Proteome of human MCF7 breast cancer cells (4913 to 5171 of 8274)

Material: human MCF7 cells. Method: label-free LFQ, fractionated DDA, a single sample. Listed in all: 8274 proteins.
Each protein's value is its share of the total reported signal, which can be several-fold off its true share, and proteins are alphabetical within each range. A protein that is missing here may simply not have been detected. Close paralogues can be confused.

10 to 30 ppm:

| gene name | description |
| --- | --- |
| A8K0P2 | inorganic diphosphatase |
| AGGF1 | Angiogenic factor with G patch and FHA domains 1 |
| AIDA | Axin interactor, dorsalization-associated protein |
| ANKIB1 | Ankyrin repeat and IBR domain-containing protein 1 |
| BORCS5 | BLOC-1-related complex subunit 5 |
| BSCL2 | Seipin |
| CACTIN | Splicing factor Cactin |
| CCNB2 | G2/mitotic-specific cyclin-B2 |
| CDKN2AIPNL | CDKN2AIP N-terminal-like protein |
| CEP55 | Centrosomal protein of 55 kDa |
| CHPF | Chondroitin sulfate synthase 2 |
| CRYZL1 | Quinone oxidoreductase-like protein 1 |
| EIF4EBP2 | Eukaryotic translation initiation factor 4E-binding protein 2 |
| FAM169A | Soluble lamin-associated protein of 75 kDa |
| GFER | FAD-linked sulfhydryl oxidase ALR |
| H7C417 | CRAL-TRIO domain-containing protein |
| HEATR5A | HEAT repeat-containing protein 5A |
| HIRIP3 | HIRA-interacting protein 3 |
| IKBKB | Inhibitor of nuclear factor kappa-B kinase subunit beta |
| ITFG1 | T-cell immunomodulatory protein |
| KIAA1191 | Putative monooxygenase p33MONOX |
| KIF14 | Kinesin-like protein KIF14 |
| KIF16B | Kinesin-like protein KIF16B |
| LONP2 | Lon protease homolog 2, peroxisomal |
| LYRM2 | LYR motif-containing protein 2 |
| MAPKAPK5 | MAP kinase-activated protein kinase 5 |
| MAPRE3 | Microtubule-associated protein RP/EB family member 3 |
| NSL1 | Kinetochore-associated protein NSL1 homolog |
| NUFIP1 | FMR1-interacting protein NUFIP1 |
| PARP10 | Poly [ADP-ribose] polymerase |
| PHF8 | Histone lysine demethylase PHF8 |
| PPP4R3B | Serine/threonine-protein phosphatase 4 regulatory subunit 3B |
| RNF123 | E3 ubiquitin-protein ligase RNF123 |
| SNIP1 | Smad nuclear-interacting protein 1 |
| SSBP4 | Single-stranded DNA-binding protein 4 |
| TADA2B | Transcriptional adapter 2-beta |
| TAOK2 | Serine/threonine-protein kinase TAO2 |
| TBC1D1 | TBC1 domain family member 1 |
| TP53BP2 | Apoptosis-stimulating of p53 protein 2 |
| UBE2J1 | Ubiquitin-conjugating enzyme E2 J1 |
| WDR47 | WD repeat-containing protein 47 |
| YEATS4 | YEATS domain-containing protein 4 |
| ZNHIT6 | Box C/D snoRNA protein 1 |

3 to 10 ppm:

| symbol | description |
| --- | --- |
| ABCB10 | ATP-binding cassette sub-family B member 10, mitochondrial |
| ACAD10 | Acyl-CoA dehydrogenase family member 10 |
| ACADS | Short-chain specific acyl-CoA dehydrogenase, mitochondrial |
| ACBD6 | Acyl-CoA-binding domain-containing protein 6 |
| ADSS1 | Adenylosuccinate synthetase isozyme 1 |
| AHDC1 | Transcription factor Gibbin |
| ALDH7A1 | Alpha-aminoadipic semialdehyde dehydrogenase |
| ALG3 | Dol-P-Man:Man(5)GlcNAc(2)-PP-Dol alpha-1,3-mannosyltransferase |
| ALG6 | Dolichyl pyrophosphate Man9GlcNAc2 alpha-1,3-glucosyltransferase |
| AMBRA1 | Activating molecule in BECN1-regulated autophagy protein 1 |
| ANKMY2 | Ankyrin repeat and MYND domain-containing protein 2 |
| ANKRD39 | Ankyrin repeat domain-containing protein 39 |
| AP3S2 | AP-3 complex subunit sigma-2 |
| ARHGAP10 | Rho GTPase-activating protein 10 |
| ARK2N | Protein ARK2N |
| ARL14EP | ARL14 effector protein |
| ARPC1A | Actin-related protein 2/3 complex subunit 1A |
| ASNSD1 |  |
| ATP11C | Phospholipid-transporting ATPase IG |
| ATP2B4 | Plasma membrane calcium-transporting ATPase 4 |
| B3KM58 | glutaminase |
| B4GALT5 | Beta-1,4-galactosyltransferase 5 |
| BCKDHB | 2-oxoisovalerate dehydrogenase subunit beta, mitochondrial |
| BCL2L1 | Bcl-2-like protein 1 |
| BCOR-RARA | BCL6 corepressor/retinoic acid receptor alpha fusion protein |
| BECN1 | Beclin-1 |
| BEND3 | BEN domain-containing protein 3 |
| BLTP3A | Bridge-like lipid transfer protein family member 3A |
| BRF1 | Transcription factor IIIB 90 kDa subunit |
| BTBD10 | BTB/POZ domain-containing protein 10 |
| C15orf38-AP3S2 | Arpin |
| C15orf40 | UPF0235 protein C15orf40 |
| C2orf49 | Ashwin |
| CAPN5 | Calpain-5 |
| CASZ1 | Zinc finger protein castor homolog 1 |
| CCDC9B | Coiled-coil domain-containing protein 9B |
| CCM2 | Cerebral cavernous malformations 2 protein |
| CDK16 | Cyclin-dependent kinase 16 |
| CELSR1 | Cadherin EGF LAG seven-pass G-type receptor 1 |
| CFAP36 | Cilia- and flagella-associated protein 36 |
| CHUK | Inhibitor of nuclear factor kappa-B kinase subunit alpha |
| CIB1 | Calcium and integrin-binding protein 1 |
| CLDN4 | Claudin-4 |
| COMMD1 | COMM domain-containing protein 1 |
| COQ8B | Atypical kinase COQ8B, mitochondrial |
| CYB561 | Transmembrane ascorbate-dependent reductase CYB561 |
| CYSTM1 | Cysteine-rich and transmembrane domain-containing protein 1 |
| D2HGDH | D-2-hydroxyglutarate dehydrogenase, mitochondrial |
| DERL2 | Derlin-2 |
| DHRS11 | Dehydrogenase/reductase SDR family member 11 |
| DNAAF2 | Protein kintoun |
| DPH1 | 2-(3-amino-3-carboxypropyl)histidine synthase subunit 1 |
| DPY19L1 | Protein C-mannosyl-transferase DPY19L1 |
| DSC3 | Desmocollin-3 |
| DYM | Dymeclin |
| E2F4 | Transcription factor E2F4 |
| EGLN1 | Egl nine homolog 1 |
| EIF2AK4 | eIF-2-alpha kinase GCN2 |
| ELMO2 | Engulfment and cell motility protein 2 |
| EMC6 | ER membrane protein complex subunit 6 |
| ENPP1 | Ectonucleotide pyrophosphatase/phosphodiesterase family member 1 |
| ERCC5 | DNA excision repair protein ERCC-5 |
| ERI1 | 3'-5' exoribonuclease 1 |
| EXOC3L4 | Exocyst complex component 3-like protein 4 |
| EZH2 | Histone-lysine N-methyltransferase EZH2 |
| FAM185A | Protein FAM185A |
| FAM210A | Protein FAM210A |
| FBRSL1 | Fibrosin-1-like protein |
| FBXO21 | F-box only protein 21 |
| FBXW9 | F-box/WD repeat-containing protein 9 |
| FHL2 | Four and a half LIM domains protein 2 |
| FOXP4 | Forkhead box protein P4 |
| FUNDC2 | FUN14 domain-containing protein 2 |
| GDAP2 | Ganglioside-induced differentiation-associated protein 2 |
| GNE | Bifunctional UDP-N-acetylglucosamine 2-epimerase/N-acetylmannosamine kinase |
| GON4L | GON-4-like protein |
| GPALPP1 | GPALPP motifs-containing protein 1 |
| GPATCH1 | G patch domain-containing protein 1 |
| GPSM1 | G-protein-signaling modulator 1 |
| GRAMD4 | GRAM domain-containing protein 4 |
| GRN | Progranulin |
| GTF2I | General transcription factor II-I |
| HSD17B7 | 3-keto-steroid reductase/17-beta-hydroxysteroid dehydrogenase 7 |
| HUS1 | Checkpoint protein HUS1 |
| ICA1 | Islet cell autoantigen 1 |
| IFT22 | Intraflagellar transport protein 22 homolog |
| INTS12 | Integrator complex subunit 12 |
| IQCB1 | IQ calmodulin-binding motif-containing protein 1 |
| ITPR2 | Inositol 1,4,5-trisphosphate-gated calcium channel ITPR2 |
| LDAH | Lipid droplet-associated hydrolase |
| LMBRD1 | Lysosomal cobalamin transport escort protein LMBD1 |
| MAFK | Transcription factor MafK |
| MAP2K7 | Dual specificity mitogen-activated protein kinase kinase 7 |
| MAP3K2 | Mitogen-activated protein kinase kinase kinase 2 |
| MED21 | Mediator of RNA polymerase II transcription subunit 21 |
| MED29 | Mediator of RNA polymerase II transcription subunit 29 |
| MED8 | Mediator of RNA polymerase II transcription subunit 8 |
| MEX3A | RNA-binding protein MEX3A |
| MIS12 | Protein MIS12 homolog |
| MKKS | Alternative protein MKKS |
| MROH1 | Maestro heat-like repeat-containing protein family member 1 |
| MRPL28 | Large ribosomal subunit protein bL28m |
| MTFR1 | Mitochondrial fission regulator 1 |
| MTG1 | Mitochondrial GTPase 1 |
| MTIF3 | Translation initiation factor IF-3, mitochondrial |
| MTM1 | Myotubularin |
| MTMR3 | Phosphatidylinositol-3,5-bisphosphate 3-phosphatase MTMR3 |
| MTO1 | 5-taurinomethyluridine-[tRNA] synthase subunit MTO1, mitochondrial |
| MZT2B | Mitotic-spindle organizing protein 2B |
| NAA38 | N-alpha-acetyltransferase 38, NatC auxiliary subunit |
| NARS |  |
| NAV3 | Neuron navigator 3 |
| NCAPH2 | Condensin-2 complex subunit H2 |
| NDUFV3 | NADH dehydrogenase [ubiquinone] flavoprotein 3, mitochondrial |
| NEO1 | Neogenin |
| NFATC2 | Nuclear factor of activated T-cells, cytoplasmic 2 |
| NT5DC3 | 5'-nucleotidase domain-containing protein 3 |
| ODF2 | Outer dense fiber protein 2 |
| OSBPL1A | Oxysterol-binding protein-related protein 1 |
| PAIP2 | Polyadenylate-binding protein-interacting protein 2 |
| PALM3 | Paralemmin-3 |
| PAN2 | PAN2-PAN3 deadenylation complex catalytic subunit PAN2 |
| PDK1 | [Pyruvate dehydrogenase (acetyl-transferring)] kinase isozyme 1, mitochondrial |
| PDSS2 | All trans-polyprenyl-diphosphate synthase PDSS2 |
| PDXP | Chronophin |
| PFKFB3 | 6-phosphofructo-2-kinase/fructose-2,6-bisphosphatase 3 |
| PHF10 | PHD finger protein 10 |
| PITPNM1 | Membrane-associated phosphatidylinositol transfer protein 1 |
| PLEKHF2 | Pleckstrin homology domain-containing family F member 2 |
| POLR2M | DNA-directed RNA polymerase II subunit GRINL1A, isoforms 4/5 |
| POLR3F | DNA-directed RNA polymerase III subunit RPC6 |
| Q5IBP5 | non-specific serine/threonine protein kinase |
| RAB4A | Ras-related protein Rab-4A |
| RBM4B | RNA-binding protein 4B |
| RBPJ | Recombining binding protein suppressor of hairless |
| RETREG2 | Reticulophagy regulator 2 |
| RGPD3 | RanBP2-like and GRIP domain-containing protein 3 |
| RHBDF1 | Inactive rhomboid protein 1 |
| RIOK2 | Serine/threonine-protein kinase RIO2 |
| RMND5A | E3 ubiquitin-protein transferase RMND5A |
| RNF139 | E3 ubiquitin-protein ligase RNF139 |
| RP9 | Retinitis pigmentosa 9 protein |
| RRAGC/RRAGD | Ras-related GTP-binding protein C |
| RTN4IP1 | NAD(P)H oxidoreductase RTN4IP1, mitochondrial |
| RWDD4 | RWD domain-containing protein 4 |
| SEMA3C | Semaphorin-3C |
| SERINC1 | Serine incorporator 1 |
| SERPINA6 | Corticosteroid-binding globulin |
| SH3D19 | SH3 domain-containing protein 19 |
| SHARPIN | Sharpin |
| SLC11A2 | Natural resistance-associated macrophage protein 2 |
| SLC16A3 | Monocarboxylate transporter 4 |
| SLC25A32 | Solute carrier family 25 member 32 |
| SLC30A5 | Proton-coupled zinc antiporter SLC30A5 |
| SLC7A6OS | Probable RNA polymerase II nuclear localization protein SLC7A6OS |
| SLC9A1 | Sodium/hydrogen exchanger 1 |
| SNX18 | Sorting nexin-18 |
| SOAT1 | Sterol O-acyltransferase 1 |
| SOX13 | Transcription factor SOX-13 |
| SPAG1 |  |
| SPAG5 | Sperm-associated antigen 5 |
| SPDEF | SAM pointed domain-containing Ets transcription factor |
| SPINDOC | Spindlin interactor and repressor of chromatin-binding protein |
| SRGAP1 | SLIT-ROBO Rho GTPase-activating protein 1 |
| SRSF4 | Serine/arginine-rich splicing factor 4 |
| SS18 | Protein SSXT |
| ST14 | Suppressor of tumorigenicity 14 protein |
| STAT5A | Signal transducer and activator of transcription 5A |
| SUDS3 | Sin3 histone deacetylase corepressor complex component SDS3 |
| TANGO6 | Transport and Golgi organization protein 6 homolog |
| TCF3 | Transcription factor E2-alpha |
| TCP11L1 | T-complex protein 11-like protein 1 |
| TDP2 | Tyrosyl-DNA phosphodiesterase 2 |
| TDRD7 | Tudor domain-containing protein 7 |
| TMEM102 | Transmembrane protein 102 |
| TMEM179B | Transmembrane protein 179B |
| TMEM209 | Transmembrane protein 209 |
| TNRC6A | Trinucleotide repeat-containing gene 6A protein |
| TNRC6B | Trinucleotide repeat-containing gene 6B protein |
| TRAF7 | E3 ubiquitin-protein ligase TRAF7 |
| TRAPPC2L | Trafficking protein particle complex subunit 2-like protein |
| TRAPPC9 | Trafficking protein particle complex subunit 9 |
| TRIO | Triple functional domain protein |
| TRMT11 | tRNA (guanine(10)-N(2))-methyltransferase TRMT11 |
| TRPT1 | tRNA 2'-phosphotransferase 1 |
| TRUB2 | Pseudouridylate synthase TRUB2, mitochondrial |
| TTF1 | Transcription termination factor 1 |
| TTI2 | TELO2-interacting protein 2 |
| TUBGCP4 | Gamma-tubulin complex component 4 |
| TXNL4A | Thioredoxin-like protein 4A |
| TYSND1 | Peroxisomal leader peptide-processing protease |
| TYW1 | S-adenosyl-L-methionine-dependent tRNA 4-demethylwyosine synthase TYW1 |
| UBE2H | Ubiquitin-conjugating enzyme E2 H |
| UBE2L6 | Ubiquitin/ISG15-conjugating enzyme E2 L6 |
| UBP1 | Upstream-binding protein 1 |
| ULK1 | Serine/threonine-protein kinase ULK1 |
| UNC119 | Protein unc-119 homolog A |
| USE1 | Vesicle transport protein USE1 |
| UXS1 | UDP-glucuronic acid decarboxylase 1 |
| VPS13D | Intermembrane lipid transfer protein VPS13D |
| WASF1 | Actin-binding protein WASF1 |
| WDR13 | WDR13 |
| XYLB | Xylulose kinase |
| YJU2 | Splicing factor YJU2 |
| ZBTB10 | Zinc finger and BTB domain-containing protein 10 |
| ZBTB7A | Zinc finger and BTB domain-containing protein 7A |
| ZDHHC20 | Palmitoyltransferase ZDHHC20 |
| ZFAND6 | AN1-type zinc finger protein 6 |
| ZFHX3 | Zinc finger homeobox protein 3 |
| ZFYVE1 | Zinc finger FYVE domain-containing protein 1 |
| ZNF511 | Zinc finger protein 511 |
| ZNF512 | Zinc finger protein 512 |
| ZNF618 | Zinc finger protein 618 |
| ZNF629 | Zinc finger protein 629 |
| ZNF800 | Zinc finger protein 800 |
| ZNF830 | Zinc finger protein 830 |